PC P-38:3

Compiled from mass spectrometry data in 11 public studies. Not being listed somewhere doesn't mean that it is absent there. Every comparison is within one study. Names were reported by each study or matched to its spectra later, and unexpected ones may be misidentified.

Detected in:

blood plasma (Homo sapiens) — 3 studies
SKOV3IP1 cells (Homo sapiens) — 1 study
blood serum (Homo sapiens) — 1 study
ear skin (Mus musculus) — 1 study
blood serum (Mus musculus) — 1 study
cerebral cortex (Mus musculus) — 1 study
CD8+ T cells (Mus musculus) — 1 study
blood plasma (Rattus norvegicus) — 1 study
colon (Rattus norvegicus) — 1 study
intestinal neoplasm (Rattus norvegicus) — 1 study
cultured cells (Trypanosoma brucei brucei) — 1 study

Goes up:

low-fiber purified diet vs chow, both with anti-PD-1 [serum of female C57BL/6J mice bearing subcutaneous tumors]: 1.6x (n=8)
Spade vs wild type at 8 weeks [ear skin of mice at 8 weeks of age]: 3x (n=4)
Spade vs wild type at 10 weeks [ear skin of mice at 10 weeks of age]: 12x (n=3)

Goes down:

MMV689028 (0.5 µM, 5 h) vs DMSO [cultured bloodstream-form Trypanosoma brucei brucei strain 427 cells]: 1.6x (n=4)
MMV689029 (0.5 µM, 5 h) vs DMSO [cultured bloodstream-form Trypanosoma brucei brucei strain 427 cells]: 1.7x (n=4)